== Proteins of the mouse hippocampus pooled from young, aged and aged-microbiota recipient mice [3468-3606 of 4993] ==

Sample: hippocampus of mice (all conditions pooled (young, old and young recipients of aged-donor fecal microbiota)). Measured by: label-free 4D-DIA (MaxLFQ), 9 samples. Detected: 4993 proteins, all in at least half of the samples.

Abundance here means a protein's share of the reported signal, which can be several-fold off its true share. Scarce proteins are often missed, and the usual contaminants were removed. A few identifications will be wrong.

3468. Slitrk1 SLIT and NTRK-like protein 1  16 ppm
3469. Ptprg Receptor-type tyrosine-protein phosphatase gamma  16 ppm
3470. Hapln3 Hyaluronan and proteoglycan link protein 3  16 ppm
3471. Capg Macrophage-capping protein  16 ppm
3472. Paox Peroxisomal N(1)-acetyl-spermine/spermidine oxidase  16 ppm
3473. Tex264 Testis-expressed protein 264 homolog  16 ppm
3474. Wdr18 WD repeat-containing protein 18  16 ppm
3475. Fhit Bis(5'-adenosyl)-triphosphatase  16 ppm
3476. Ccdc51 Mitochondrial potassium channel  16 ppm
3477. Sntb2 Beta-2-syntrophin  16 ppm
3478. Vps39 Vam6/Vps39-like protein  16 ppm
3479. Pikfyve 1-phosphatidylinositol 3-phosphate 5-kinase  16 ppm
3480. Fbxo3 F-box only protein 3  16 ppm
3481. Dnajb5 DnaJ homolog subfamily B member 5  16 ppm
3482. Erlec1 Endoplasmic reticulum lectin 1  16 ppm
3483. Fam234a Protein FAM234A  16 ppm
3484. Ppp6c Serine/threonine-protein phosphatase 6 catalytic subunit  16 ppm
3485. Tbc1d5 TBC1 domain family member 5  16 ppm
3486. Slc20a2 Sodium-dependent phosphate transporter 2  16 ppm
3487. Mrpl53 Large ribosomal subunit protein mL53  16 ppm
3488. Apba2 Amyloid-beta A4 precursor protein-binding family A member 2  16 ppm
3489. Pds5b Sister chromatid cohesion protein PDS5 homolog B  16 ppm
3490. Pik3cb Phosphatidylinositol 4,5-bisphosphate 3-kinase catalytic subunit beta isoform  15 ppm
3491. Osbpl8 Oxysterol-binding protein-related protein 8  15 ppm
3492. Lpar1 Lysophosphatidic acid receptor 1  15 ppm
3493. Scfd2 Sec1 family domain-containing protein 2  15 ppm
3494. Adss1 Adenylosuccinate synthetase isozyme 1  15 ppm
3495. Fgg Fibrinogen gamma chain  15 ppm
3496. Nemf Ribosome quality control complex subunit NEMF  15 ppm
3497. Thnsl2 Threonine synthase-like 2  15 ppm
3498. Pak5 Serine/threonine-protein kinase PAK 5  15 ppm
3499. Map1lc3a Microtubule-associated protein 1 light chain 3 alpha  15 ppm
3500. Mpdu1 Mannose-P-dolichol utilization defect 1 protein  15 ppm
3501. Csmd3 CUB and sushi domain-containing protein 3  15 ppm
3502. Gigyf2 GRB10-interacting GYF protein 2  15 ppm
3503. Ciao3 Cytosolic iron-sulfur assembly component 3  15 ppm
3504. Spin1 Spindlin-1  15 ppm
3505. Ddr1 Epithelial discoidin domain-containing receptor 1  15 ppm
3506. Acsf3 Malonate--CoA ligase ACSF3, mitochondrial  15 ppm
3507. Cpsf1 Cleavage and polyadenylation specificity factor subunit 1  15 ppm
3508. Nudt9 ADP-ribose pyrophosphatase, mitochondrial  15 ppm
3509. Cers6 Ceramide synthase 6  15 ppm
3510. Custos Protein CUSTOS  15 ppm
3511. Lipa Lysosomal acid lipase/cholesteryl ester hydrolase  15 ppm
3512. Glyr1 Cytokine-like nuclear factor N-PAC  15 ppm
3513. Rnf40 E3 ubiquitin-protein ligase BRE1B  15 ppm
3514. Ccdc136 Coiled-coil domain-containing protein 136  15 ppm
3515. Fnbp1l Formin-binding protein 1-like  15 ppm
3516. Mvk Mevalonate kinase  15 ppm
3517. Nup155 Nuclear pore complex protein Nup155  15 ppm
3518. Ppt1 Palmitoyl-protein thioesterase 1  15 ppm
3519. Naa20 N-alpha-acetyltransferase 20  15 ppm
3520. Lims1 LIM and senescent cell antigen-like-containing domain protein 1  15 ppm
3521. Abcg2 Broad substrate specificity ATP-binding cassette transporter ABCG2  15 ppm
3522. Hmg20a High mobility group protein 20A  15 ppm
3523. Akap1 A-kinase anchor protein 1, mitochondrial  15 ppm
3524. Vmp1 Vacuole membrane protein 1  15 ppm
3525. Lysmd1 LysM and putative peptidoglycan-binding domain-containing protein 1  15 ppm
3526. Dennd11 DENN domain-containing protein 11  15 ppm
3527. Mrps15 Small ribosomal subunit protein uS15m  15 ppm
3528. Ydjc Carbohydrate deacetylase  15 ppm
3529. Plrg1 Pleiotropic regulator 1  15 ppm
3530. Ccdc85a Coiled-coil domain-containing protein 85A  15 ppm
3531. Edc3 Enhancer of mRNA-decapping protein 3  15 ppm
3532. Elp6 Elongator complex protein 6  15 ppm
3533. Anpep Aminopeptidase N  15 ppm
3534. Sidt1 SID1 transmembrane family member 1  15 ppm
3535. Pigt GPI-anchor transamidase component PIGT  15 ppm
3536. Selenoo Protein adenylyltransferase SelO, mitochondrial  15 ppm
3537. Ttc3 E3 ubiquitin-protein ligase TTC3  15 ppm
3538. Lrsam1 E3 ubiquitin-protein ligase LRSAM1  15 ppm
3539. Mrpl34 Large ribosomal subunit protein bL34m  15 ppm
3540. Snx7 Sorting nexin-7  15 ppm
3541. Gfpt1 Glutamine--fructose-6-phosphate aminotransferase [isomerizing] 1  15 ppm
3542. Mrpl40 Large ribosomal subunit protein mL40  15 ppm
3543. Lrfn2 Leucine-rich repeat and fibronectin type-III domain-containing protein 2  15 ppm
3544. Dhrs7 Dehydrogenase/reductase SDR family member 7  15 ppm
3545. Kif5a Kinesin heavy chain isoform 5A  15 ppm
3546. Tub Tubby protein  15 ppm
3547. Rgs6 Regulator of G-protein signaling 6  15 ppm
3548. Champ1 Chromosome alignment-maintaining phosphoprotein 1  15 ppm
3549. Lgi2 Leucine-rich repeat LGI family member 2  15 ppm
3550. Mpdz Multiple PDZ domain protein  15 ppm
3551. Fxn Frataxin, mitochondrial  15 ppm
3552. Rbm39 RNA-binding protein 39  15 ppm
3553. Ube3b Ubiquitin-protein ligase E3B  15 ppm
3554. Cdc23 Cell division cycle protein 23 homolog  15 ppm
3555. Cdk9 Cyclin-dependent kinase 9  15 ppm
3556. Zer1 Protein zer-1 homolog  15 ppm
3557. Atg14 Beclin 1-associated autophagy-related key regulator  15 ppm
3558. Fxr1 RNA-binding protein FXR1  15 ppm
3559. Ppp6r3 Serine/threonine-protein phosphatase 6 regulatory subunit 3  15 ppm
3560. Iap IgE-binding protein  15 ppm
3561. Diaph2 Protein diaphanous homolog 2  15 ppm
3562. Sorcs3 VPS10 domain-containing receptor SorCS3  15 ppm
3563. Anks1a Ankyrin repeat and SAM domain-containing protein 1A  15 ppm
3564. Cad Multifunctional protein CAD  15 ppm
3565. Kit Mast/stem cell growth factor receptor Kit  15 ppm
3566. Ndfip1 NEDD4 family-interacting protein 1  15 ppm
3567. Mrpl45 Large ribosomal subunit protein mL45  15 ppm
3568. Rdh11 Retinol dehydrogenase 11  15 ppm
3569. Sema4f Semaphorin-4F  15 ppm
3570. Cpne5 Copine-5  15 ppm
3571. Clvs2 Clavesin-2  15 ppm
3572. Myl11 Myosin regulatory light chain 11  15 ppm
3573. Slc39a6 Zinc transporter ZIP6  15 ppm
3574. Rbm12 RNA-binding protein 12  14 ppm
3575. Baz1b Tyrosine-protein kinase BAZ1B  14 ppm
3576. Atp8a2 Phospholipid-transporting ATPase IB  14 ppm
3577. Nup88 Nuclear pore complex protein Nup88  14 ppm
3578. Mipep Mitochondrial intermediate peptidase  14 ppm
3579. Dock10 Dedicator of cytokinesis protein 10  14 ppm
3580. Tmcc1 Transmembrane and coiled-coil domains protein 1  14 ppm
3581. Grk3 G protein-coupled receptor kinase 3  14 ppm
3582. Ssu72 RNA polymerase II subunit A C-terminal domain phosphatase SSU72  14 ppm
3583. Rps6kc1 Ribosomal protein S6 kinase delta-1  14 ppm
3584. Hmgn5 High mobility group nucleosome-binding domain-containing protein 5  14 ppm
3585. Htatip2 Protein HTATIP2  14 ppm
3586. Lrp1b Low-density lipoprotein receptor-related protein 1B  14 ppm
3587. Kcnj4 Inward rectifier potassium channel 4  14 ppm
3588. Nup62 Nuclear pore glycoprotein p62  14 ppm
3589. Xpot Exportin-T  14 ppm
3590. Ttl Tubulin--tyrosine ligase  14 ppm
3591. Magi1 Membrane-associated guanylate kinase, WW and PDZ domain-containing protein 1  14 ppm
3592. Acvr1 Activin receptor type-1  14 ppm
3593. Eif2b5 Translation initiation factor eIF2B subunit epsilon  14 ppm
3594. Map2k5 Dual specificity mitogen-activated protein kinase kinase 5  14 ppm
3595. Ndufaf5 Arginine-hydroxylase NDUFAF5, mitochondrial  14 ppm
3596. Usp8 Ubiquitin carboxyl-terminal hydrolase 8  14 ppm
3597. Pacsin3 Protein kinase C and casein kinase II substrate protein 3  14 ppm
3598. Galnt2 Polypeptide N-acetylgalactosaminyltransferase 2  14 ppm
3599. Peak1 Inactive tyrosine-protein kinase PEAK1  14 ppm
3600. Hectd3 E3 ubiquitin-protein ligase HECTD3  14 ppm
3601. Rims3 Regulating synaptic membrane exocytosis protein 3  14 ppm, detected in 8 of 9
3602. Fbxo31 F-box only protein 31  14 ppm
3603. Pcif1 mRNA (2'-O-methyladenosine-N(6)-)-methyltransferase  14 ppm
3604. Gatad2b Transcriptional repressor p66-beta  14 ppm
3605. Arid1a AT-rich interactive domain-containing protein 1A  14 ppm
3606. Psme2 Proteasome activator complex subunit 2  14 ppm